## Rattus norvegicus Rbmxl2, Rbmx like 2

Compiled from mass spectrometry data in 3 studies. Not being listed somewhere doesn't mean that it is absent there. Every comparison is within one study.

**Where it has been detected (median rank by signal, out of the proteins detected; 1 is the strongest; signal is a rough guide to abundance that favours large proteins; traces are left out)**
- testis: rank 510 of 4400 (2 studies, 330 to 680)
- bone marrow mesenchymal stromal cells: rank 1200 of 7300 (1 study)
- lung: rank 1100 of 5100 (1 study)
- skeletal muscle: rank 2100 of 3400 (1 study)

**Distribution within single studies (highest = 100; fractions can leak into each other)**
- testis 100, kidney 33, lung 25, skeletal muscle 10

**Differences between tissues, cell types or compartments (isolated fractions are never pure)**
- Rattus norvegicus; leg muscle vs kidney: 3.1× lower (n=4)
- Rattus norvegicus; testis vs kidney: 3× higher (n=4)